# Os02g0774300, Os02g0774300 protein in Oryza sativa [A0A0P0VQ36]

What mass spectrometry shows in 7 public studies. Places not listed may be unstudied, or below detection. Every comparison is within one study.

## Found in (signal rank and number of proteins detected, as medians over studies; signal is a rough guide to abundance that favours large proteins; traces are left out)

- shoot	rank 160 of 4300 (1 study)
- seedling	rank 170 of 4200 (1 study)
- shoot (Oryza sativa with Rhizoctonia solani)	rank 180 of 4300 (1 study)
- leaf	rank 420 of 7700 (4 studies, 260 to 460)
- cultured cells	rank 220 of 1900 (1 study)
- seed	rank 990 of 6000 (1 study)

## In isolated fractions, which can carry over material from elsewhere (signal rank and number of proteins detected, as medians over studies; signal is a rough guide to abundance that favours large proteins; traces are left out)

- shoot, extracellular vesicles	rank 1000 of 3900 (1 study)

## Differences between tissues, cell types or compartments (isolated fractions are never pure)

- seed vs leaf, in Oryza sativa: 1.9-fold lower (n=3)